SmB, Small nuclear ribonucleoprotein-associated protein B, Drosophila melanogaster [Q05856]

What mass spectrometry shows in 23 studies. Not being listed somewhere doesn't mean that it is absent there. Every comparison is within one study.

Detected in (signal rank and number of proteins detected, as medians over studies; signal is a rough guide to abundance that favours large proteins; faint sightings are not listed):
- S2 cells (Drosophila melanogaster with Cricket paralysis virus); #510 of 1400 (1 study)
- S2 cells; #510 of 1400 (1 study)
- preblastoderm embryo extract; #750 of 2500 (1 study)
- prepupa; #1600 of 6900 (1 study)
- testis; #1600 of 5700 (1 study)
- S2R+ cells; #1500 of 4200 (1 study)
- head; #1600 of 4600 (4 studies, 540 to 2500)
- whole body; #1800 of 4900 (2 studies)
- male accessory gland; #1000 of 1500 (1 study)
- larva; #1900 of 5100 (2 studies, 1400 to 2400)
- midgut; #1600 of 2400 (1 study)

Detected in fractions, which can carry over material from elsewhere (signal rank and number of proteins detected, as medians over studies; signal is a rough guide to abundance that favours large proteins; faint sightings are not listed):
- embryo, nucleus; #130 of 3600 (1 study)
- L2-4 cells, chromatin; #230 of 3400 (1 study)
- L2-4 cells, soluble nuclear extract; #460 of 3800 (1 study)
- S2 cells, lipid droplets; #580 of 4100 (1 study)
- embryo, nuclear matrix; #350 of 1300 (1 study)
- L2-4 cells, cytoplasm; #650 of 3300 (1 study)
- L2-4 cells, final pellet; #700 of 3300 (1 study)
- L2-4 cells, membranes; #850 of 3900 (1 study)
- Kc167 cells, nucleus; #860 of 3600 (1 study)

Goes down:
- P. entomophila infection (16 h) vs uninfected — dissected guts of adult female Drosophila melanogaster — 1.8× (n=5)

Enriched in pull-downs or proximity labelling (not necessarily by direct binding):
- Golgi Mgat2-TurboID vs lacZ without TurboID — NeutrAvidin pull-downs of biotinylated proteins from fat body of Drosophila melanogaster larvae 6 h after wing imaginal disc ablation — 3.1× (n=3)
- cytosolic V5-TurboID vs lacZ without TurboID — NeutrAvidin pull-downs of biotinylated proteins from fat body of Drosophila melanogaster larvae 6 h after wing imaginal disc ablation — 11× (n=3)
- cytosolic V5-TurboID vs lacZ without TurboID — NeutrAvidin pull-downs of biotinylated proteins from fat body of Drosophila melanogaster larvae 0 h after wing imaginal disc ablation — 13× (n=3)
- Hrp48-GFP pull-down vs GFP alone — anti-GFP pull-downs from ovaries of transgenic Drosophila melanogaster flies — quantified only in Hrp48 (n=3)
- Staufen-GFP pull-down vs GFP alone — anti-GFP pull-downs from ovaries of transgenic Drosophila melanogaster flies — quantified only in Staufen (n=3)
- Vasa-GFP pull-down vs GFP alone — anti-GFP pull-downs from ovaries of transgenic Drosophila melanogaster flies — quantified only in Vasa (n=3)
- formaldehyde crosslinked vs non-crosslinked — peptides released from oligo-dT pull-downs of Drosophila S2 cells — quantified only in FA (n=3)
- SmD3::HA pull-down vs no-tag control — anti-HA pull-downs from wing imaginal discs of third-instar Drosophila melanogaster larvae — 34× (n=4)